== Chlorocebus sabaeus PHF6 PHD finger protein 6 [A0A0D9R5Y5] ==

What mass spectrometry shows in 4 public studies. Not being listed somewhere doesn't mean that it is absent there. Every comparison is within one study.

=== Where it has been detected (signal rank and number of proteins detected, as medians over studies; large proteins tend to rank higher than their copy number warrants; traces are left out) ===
Vero E6 cells (Chlorocebus sabaeus with Severe acute respiratory syndrome coronavirus 2) [#1100 of 4400 (3 studies, 320 to 1900)]
Vero E6 cells [#1200 of 5100 (2 studies, 270 to 2200)]
COS-7 cells [#2000 of 7900 (1 study)]